# Macaca fascicularis QKI (QKI, KH domain containing RNA binding)

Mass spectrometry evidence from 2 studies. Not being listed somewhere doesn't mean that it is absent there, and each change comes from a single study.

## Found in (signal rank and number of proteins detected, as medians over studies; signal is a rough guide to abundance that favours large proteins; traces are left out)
  spinal cord | no. 1100 of 5200 (1 study)
  cerebral cortex | no. 1900 of 5300 (1 study)

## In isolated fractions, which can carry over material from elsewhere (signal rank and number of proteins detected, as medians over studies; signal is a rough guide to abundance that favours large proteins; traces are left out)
  cerebral cortex, synaptosomes | no. 1100 of 7900 (1 study)